**Nematode cuticle collagen N-terminal domain-containing protein (col-159) in Caenorhabditis elegans**

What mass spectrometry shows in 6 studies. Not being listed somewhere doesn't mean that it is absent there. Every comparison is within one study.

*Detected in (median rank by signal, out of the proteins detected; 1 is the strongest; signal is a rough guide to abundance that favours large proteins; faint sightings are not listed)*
- adult worm: rank 300 of 2100 (1 study)
- whole organism: rank 1800 of 4900 (2 studies)
- L4 larva: rank 1100 of 1700 (1 study)
- whole animal: rank 2000 of 4300 (1 study)

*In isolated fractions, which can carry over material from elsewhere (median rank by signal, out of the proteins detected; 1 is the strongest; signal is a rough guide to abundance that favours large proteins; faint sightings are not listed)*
- whole animal, polysomes: rank 840 of 2900 (1 study)

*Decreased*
- adult day 5 vs adult day 1 [single whole adult Caenorhabditis elegans worms]: quantified only in Day 1 (n=11)